# Mus musculus Tbck, TBC domain-containing protein kinase-like protein

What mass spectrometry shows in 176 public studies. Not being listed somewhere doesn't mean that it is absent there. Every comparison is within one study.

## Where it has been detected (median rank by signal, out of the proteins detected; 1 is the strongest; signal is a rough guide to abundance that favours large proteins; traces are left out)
- nucleus accumbens	no. 980 of 5400 (1 study)
- liver sinusoidal endothelial cells	no. 1800 of 6500 (1 study)
- liver endothelial cells	no. 1500 of 4100 (1 study)
- ovary	no. 2200 of 7900 (1 study)
- pancreas	no. 2700 of 7900 (1 study)
- bone marrow inflammatory monocytes	no. 2500 of 6700 (1 study)
- thalamus	no. 2900 of 8800 (1 study)
- preosteoclasts	no. 2400 of 5600 (1 study)
- cortical astrocytes	no. 2600 of 6500 (1 study)
- hippocampus	no. 2400 of 5600 (14 studies, middle half 2100 to 3300)
- microglia	no. 2700 of 7000 (5 studies, 2300 to 6400)
- BV-2 cells	no. 2800 of 7100 (2 studies, 1100 to 4400)
- striatum	no. 2700 of 6500 (5 studies, 2400 to 4600)
- forebrain	no. 3000 of 7600 (1 study)
- NIH-3T3 cells	no. 2700 of 6200 (2 studies, 2100 to 3200)
- iKras PDAC cells	no. 2400 of 5100 (1 study)
- glomeruli	no. 3400 of 9700 (1 study)
- C2C12 cells	no. 2700 of 6100 (2 studies, 1600 to 3800)
- cerebellum	no. 2800 of 6700 (4 studies, 2500 to 3800)
- mini-oocytes	no. 2700 of 6000 (1 study)
- cerebral cortex	no. 3000 of 6800 (5 studies, 2600 to 4300)
- peritoneal macrophages	no. 3000 of 6800 (1 study)
- AML cells	no. 2800 of 5600 (1 study)
- peritoneal mast cells	no. 2600 of 4700 (1 study)
- visceral adipose tissue	no. 3600 of 8700 (1 study)
- subcutaneous adipose tissue	no. 3600 of 8700 (1 study)
- retina	no. 3300 of 7300 (1 study)
- spinal cord macrophages	no. 3600 of 8400 (1 study)
- lung fibroblasts	no. 3300 of 7100 (1 study)
- prefrontal cortex	no. 3000 of 5600 (4 studies, 2200 to 3300)
- peritoneal exudate cells	no. 2800 of 4700 (1 study)
- N9 microglia	no. 3200 of 6300 (1 study)
- podocytes	no. 3500 of 7400 (1 study)
- cortical neurons	no. 3200 of 6000 (5 studies, 2600 to 4800)
- spinal cord stem cell cultures	no. 2900 of 4900 (1 study)
- NSC-34 cells	no. 3300 of 6300 (1 study)
- primary neurons	no. 4000 of 9200 (1 study)
- CD4+ T cells	no. 3500 of 7200 (2 studies, 2900 to 4200)
- dentate gyrus	no. 2900 of 4700 (1 study)
- brain	no. 3400 of 6600 (23 studies, middle half 3000 to 3700)
- bone marrow-derived macrophages	no. 3300 of 6200 (5 studies, 2500 to 3900)
- cortical neurons (Mus musculus with West Nile virus)	no. 3000 of 4800 (1 study)
- activated CD4+ T cells	no. 2900 of 4600 (2 studies, 2800 to 3100)
- midbrain	no. 3100 of 5100 (1 study)
- RAW264.7 cells	no. 3500 of 6200 (1 study)
- B cells	no. 3700 of 6800 (2 studies, 3400 to 3900)
- MIN6 cells	no. 4100 of 8300 (1 study)
- gonadal white adipocytes	no. 3900 of 7600 (1 study)
- cortex	no. 2900 of 4200 (1 study)
- B16-F10 cells	no. 3900 of 7400 (1 study)
- MH22a cells	no. 3600 of 6300 (1 study)
- blood myeloid cells	no. 3600 of 6000 (1 study)
- J774A.1 cells	no. 3600 of 5900 (1 study)
- Paneth cells	no. 3200 of 4600 (1 study)
- activated B cells	no. 4100 of 7800 (2 studies, 3800 to 4500)
- embryonic cerebral cortex	no. 3700 of 6200 (2 studies, 3500 to 3900)
- bone marrow	no. 4200 of 7600 (2 studies, 4100 to 4300)
- heart	no. 3700 of 6000 (1 study)
- hippocampal neurons	no. 4100 of 7300 (2 studies, 3700 to 4600)
- hypothalamus	no. 4000 of 6700 (2 studies, 3800 to 4100)
- lung	no. 4300 of 7900 (5 studies, 1100 to 5500)
- kidney tubules	no. 4000 of 6600 (1 study)
- embryonic fibroblasts	no. 4600 of 8800 (3 studies, 3900 to 5500)
- immortalized bone marrow-derived macrophages	no. 3600 of 5400 (2 studies, 3000 to 4200)
- BMA3.1A7 cells	no. 3700 of 5500 (1 study)
- E0771 cells	no. 3800 of 6000 (1 study)
- colon epithelial cells	no. 4400 of 7700 (1 study)
- liver	no. 4300 of 7300 (16 studies, middle half 3700 to 4700)
- brown adipose tissue	no. 4500 of 7900 (1 study)
- CD8 T cells	no. 4100 of 6600 (3 studies, 2600 to 4300)
- ML-1 cells	no. 4200 of 7000 (1 study)
- splenic red pulp macrophages	no. 4100 of 6400 (1 study)
- kidney	no. 4200 of 6700 (10 studies, middle half 3400 to 4400)
- cultured microglia	no. 4300 of 7000 (1 study)
- Th2 cells	no. 4400 of 7100 (1 study)
- testis	no. 4800 of 8600 (3 studies, 4500 to 5200)
- blood progenitor cells	no. 4800 of 8300 (1 study)
- kidney glomerulus	no. 5000 of 8800 (1 study)
- thymus	no. 4800 of 8000 (1 study)
- adipose tissue	no. 4300 of 6500 (1 study)
- dorsal root ganglion	no. 5100 of 8800 (2 studies, 4800 to 5300)
- fibroblasts	no. 4800 of 7900 (1 study)
- colon	no. 5200 of 8800 (1 study)
- sciatic nerve	no. 4800 of 7100 (2 studies)
- spleen	no. 5200 of 8100 (5 studies, 3800 to 5800)
- hepatocytes	no. 5000 of 7700 (2 studies, 4800 to 5300)
- T cells	no. 5100 of 7400 (1 study)
- thoracic aorta	no. 5400 of 7900 (1 study)

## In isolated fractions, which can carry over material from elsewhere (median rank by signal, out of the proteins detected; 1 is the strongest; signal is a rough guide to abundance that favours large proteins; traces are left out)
- retina, membranes	no. 1100 of 4200 (1 study)
- bone marrow, cytoplasm	no. 1500 of 7300 (1 study)
- bone marrow, membranes	no. 1700 of 8500 (1 study)
- hippocampus, cytosol	no. 2100 of 7800 (1 study)
- cerebral cortex, cytosol	no. 2200 of 8200 (1 study)
- cerebral cortex, synaptosomes	no. 2200 of 8100 (1 study)
- hippocampus, synaptosomes	no. 2300 of 8100 (1 study)

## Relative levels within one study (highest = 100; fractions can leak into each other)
- microglia 100, BV-2 cells 38, cultured microglia 32

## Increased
- Compound 27 Elovl1 inhibitor (7 days) vs vehicle — membrane fraction of bone marrow cells from INR leukemic mice co-cultured with bone marrow endothelial cells — 1.6-fold (n=3)
- LPS (6 h) vs untreated, wild type — bone marrow-derived macrophages from mice — 7.2-fold (n=3)
- C26 tumour-bearing cachexia vs PBS control, both vehicle-treated — liver of adult male CD2F1 mice — 1.6-fold (n=4)
- 4F mini-oocytes (day 21) vs in vivo fully grown oocytes — oocyte-like cells (mini-oocytes) induced in culture from mouse embryonic stem cells vs fully grown oocytes collected from ovaries of mice — 3.7-fold (n=3)
- 8F mini-oocytes (day 21) vs in vivo fully grown oocytes — oocyte-like cells (mini-oocytes) induced in culture from mouse embryonic stem cells vs fully grown oocytes collected from ovaries of mice — 2.9-fold (n=3)
- E15.5 vs E14 — neocortex lysate of CD-1 mice — 1.5-fold (n=3)

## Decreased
- smooth muscle Srf knockout vs Cre-negative control — whole aorta of Srf-floxed mice treated with tamoxifen — 2-fold (n=6)
- activated vs naive — primary B cells from mouse lymph nodes — 2.2-fold (n=3)
- anti-CD40 (40 h) vs naive — B cells purified from lymph nodes of adult C57BL/6 mice — 1.7-fold (n=3)
- anti-CD40 + IL-4 (40 h) vs naive — B cells purified from lymph nodes of adult C57BL/6 mice — 1.9-fold (n=3)
- anti-IgM (40 h) vs naive — B cells purified from lymph nodes of adult C57BL/6 mice — 4.9-fold (n=3)
- anti-IgM + anti-CD40 (40 h) vs naive — B cells purified from lymph nodes of adult C57BL/6 mice — 5.7-fold (n=3); this study has 2 more such comparisons
- wild-type C. rodentium-attached cells (6 dpi) vs uninfected — EpCAM+ colonic epithelial cells sorted from distal colon of C57BL/6 mice — 1.3-fold (n=3)
- CRM12 C. rodentium-attached cells (6 dpi) vs uninfected — EpCAM+ colonic epithelial cells sorted from distal colon of C57BL/6 mice — 1.3-fold (n=3)
- wild-type Citrobacter rodentium infection vs uninfected — intestinal epithelial cells isolated from the colon of mice — 1.4-fold (n=2)
- IL-4 vs untreated — cultured primary mouse mast cells — 1.6-fold (n=4)
- IgE and IL-4 vs untreated — cultured primary mouse mast cells — 2-fold (n=4)
- IL-4 and IL-33 vs untreated — cultured primary mouse mast cells — 1.9-fold (n=4)
- IgE, IL-4 and IL-33 vs untreated — cultured primary mouse mast cells — 1.7-fold (n=4)
- APP NL-G-F knock-in vs wild type, 12 months old — CD11b-positive microglia isolated from cerebrum of mice — 1.6-fold (n=3)

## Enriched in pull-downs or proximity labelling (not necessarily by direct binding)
- Anxa1-Cre APEX2 pull-down vs Cre-negative control, Lrrk2 G2019S vehicle — streptavidin pull-downs of APEX2-biotinylated proteins from the substantia nigra pars compacta of adult mice with Anxa1-Cre-targeted dopamine neurons — quantified only in G2019S vehicle (n=3)

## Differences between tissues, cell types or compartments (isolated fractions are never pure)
- liver vs brain — Mus musculus — 1.8-fold lower (n=2)
- nucleus vs cytosol — mouse neural stem cells — 2.3-fold lower (n=4)